## Akkermansia muciniphila rpsF Small ribosomal subunit protein bS6

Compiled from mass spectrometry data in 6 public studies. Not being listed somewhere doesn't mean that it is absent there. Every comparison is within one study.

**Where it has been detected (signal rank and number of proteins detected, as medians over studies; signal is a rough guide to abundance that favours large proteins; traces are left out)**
cultured cells; #160 of 1400 (5 studies, 31 to 780)

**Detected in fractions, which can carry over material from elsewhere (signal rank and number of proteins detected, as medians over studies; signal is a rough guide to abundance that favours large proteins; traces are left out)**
cultured cells, extracellular vesicles; #130 of 1200 (1 study)
cultured cells, EV-free supernatant; #260 of 1000 (1 study)